Title: 3-hydroxyisobutyrate dehydrogenase (HIBADH) in Cavia porcellus

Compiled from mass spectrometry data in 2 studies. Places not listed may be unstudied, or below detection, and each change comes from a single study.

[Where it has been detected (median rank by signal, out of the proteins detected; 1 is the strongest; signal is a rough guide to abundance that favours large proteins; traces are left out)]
- cochlea	no. 630 of 1300 (1 study)
- choroid	no. 1900 of 6700 (1 study)
- sclera	no. 1900 of 6100 (1 study)
- retina	no. 2100 of 6600 (1 study)